# Chlamydomonas reinhardtii CHLRE_09g401886v5, Cytochrome c peroxidase, mitochondrial

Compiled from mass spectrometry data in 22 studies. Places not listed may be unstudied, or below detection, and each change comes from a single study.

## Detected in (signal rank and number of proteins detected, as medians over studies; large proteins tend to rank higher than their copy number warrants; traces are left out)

* cultured cells; rank 350 of 2600 (19 studies, middle half 320 to 520)

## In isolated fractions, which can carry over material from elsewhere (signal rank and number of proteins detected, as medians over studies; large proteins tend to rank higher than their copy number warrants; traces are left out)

* cultured cells, mitochondria; rank 62 of 600 (1 study)
* cultured cells, lipid droplets; rank 59 of 390 (1 study)
* cultured cells, thylakoid membranes; rank 170 of 1300 (1 study)
* cultured cells, thylakoids; rank 230 of 2200 (1 study)

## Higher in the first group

* Chlamydomonas reinhardtii CC-4349 cells grown photoautotrophically | very low CO2 (24 h) vs high CO2, in wild type | 2.3× (n=6)
* Chlamydomonas reinhardtii CC-4349 cells grown photoautotrophically | very low CO2 (24 h) vs high CO2, in CP12 deletion mutant | 2.3× (n=6)